== Outer membrane protein A (ompA) in Yersinia pestis ==

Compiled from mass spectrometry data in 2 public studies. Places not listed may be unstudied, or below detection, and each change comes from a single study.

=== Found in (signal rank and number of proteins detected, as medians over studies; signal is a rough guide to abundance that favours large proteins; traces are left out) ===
- flea proventriculus (Yersinia pestis with Xenopsylla cheopis); no. 5 of 1300 (1 study)
- cultured cells; no. 6 of 1600 (1 study)

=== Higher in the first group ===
- hdfR deletion vs wild type, grown at 21 °C, in Yersinia pestis KIM10+ grown in LB broth at 21 °C to mid-exponential phase: 1.8x (n=5)
- hdfR deletion vs wild type, grown at 37 °C, in Yersinia pestis KIM10+ grown in LB broth at 37 °C to mid-exponential phase: 1.8x (n=5)